**IGHV4-59, Immunoglobulin heavy variable 4-59 in Homo sapiens [P01825]**

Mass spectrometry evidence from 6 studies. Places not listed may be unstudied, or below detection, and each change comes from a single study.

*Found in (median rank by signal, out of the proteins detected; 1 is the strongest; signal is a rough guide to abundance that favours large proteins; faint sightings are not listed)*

lymph node [rank 270 of 2000 (1 study)]
bronchoalveolar lavage fluid [rank 480 of 4600 (1 study)]
ovary [rank 350 of 2300 (1 study)]
pancreatic stroma [rank 840 of 5300 (1 study)]
nasal secretions [rank 720 of 1400 (1 study)]
tonsil [rank 960 of 2200 (1 study)]
thyroid [rank 1100 of 2000 (2 studies, 600 to 1500)]
appendix [rank 1300 of 2000 (1 study)]
exocrine pancreas parenchyma [rank 2500 of 5900 (1 study)]

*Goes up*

CKD stage 3 vs healthy controls — urine of adult people — quantified only in CKD stage 3 (n=6)
CKD stage 5 vs healthy controls — urine of adult people — quantified only in CKD stage 5 (n=6)